## Bacteroides thetaiotaomicron BT_2259 (Putative lipoprotein) [Q8A5I0]

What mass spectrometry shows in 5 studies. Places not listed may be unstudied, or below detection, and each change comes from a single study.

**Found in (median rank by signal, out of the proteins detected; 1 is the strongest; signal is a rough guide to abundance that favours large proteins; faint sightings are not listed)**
- cultured cells [#500 of 2000 (3 studies, 470 to 940)]
- cultured cells (Bacteroides thetaiotaomicron with Agathobacter rectalis) [#880 of 2000 (1 study)]

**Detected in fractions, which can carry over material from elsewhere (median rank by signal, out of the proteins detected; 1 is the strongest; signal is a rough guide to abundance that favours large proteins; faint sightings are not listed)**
- cultured cells, outer membrane vesicles [#45 of 760 (1 study)]
- cultured cells, membranes [#110 of 3200 (1 study)]

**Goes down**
- Bacteroides thetaiotaomicron VPI-5482 cultures in minimal medium | egg-white protein vs glucose as sole carbon source | 4.9x (n=3)
- Bacteroides thetaiotaomicron VPI-5482 cultures in minimal medium | soy protein vs glucose as sole carbon source | 3.8x (n=3)
- total membrane fraction of Bacteroides thetaiotaomicron VPI-5482 cultured anaerobically in rich medium | bamH deletion vs wild type | 2.4x (n=3)
- whole cells of Bacteroides thetaiotaomicron VPI-5482 | BT1221 (G6PDH) deletion vs wild type | 22x (n=6)
- whole cells of Bacteroides thetaiotaomicron VPI-5482 | rokA (glucokinase) deletion vs wild type | 8.1x (n=5)
- whole cells of Bacteroides thetaiotaomicron VPI-5482 | rokA deletion in ppGpp0 background vs ppGpp0 alone | 7.1x (n=6)